CAR 18:0;O

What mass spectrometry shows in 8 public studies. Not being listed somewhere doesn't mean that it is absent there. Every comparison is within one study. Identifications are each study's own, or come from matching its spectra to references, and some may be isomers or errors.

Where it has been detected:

- liver (Mus musculus); 2 studies
- blood plasma (Homo sapiens); 1 study
- epididymal adipose tissue (Mus musculus); 1 study
- skeletal muscle (Mus musculus); 1 study
- liver tumor (Mus musculus); 1 study
- blood plasma (Mus musculus); 1 study
- blood serum (Mus musculus); 1 study
- feces (Mus musculus); 1 study
- blood serum (Rattus norvegicus); 1 study
- blood plasma (Rattus norvegicus); 1 study
- heart (Rattus norvegicus); 1 study
- kidney (Rattus norvegicus); 1 study
- lung (Rattus norvegicus); 1 study
- liver (Rattus norvegicus); 1 study

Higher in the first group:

- low-fiber purified diet vs chow, both with anti-PD-1 [serum of female C57BL/6J mice bearing subcutaneous tumors]: 1.8x (n=8)

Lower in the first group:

- grain-based chow vs low-fiber purified diet, both with anti-PD-1 [feces of female C57BL/6J mice bearing subcutaneous tumors]: 2.1x (n=6)
- aged (112 weeks) vs young (8 weeks) [liver of male C57BL/6J mice]: 2.9x (n=5)
- aged (112 weeks) vs young (8 weeks) [femoral muscle of male C57BL/6J mice]: 2.2x (n=5)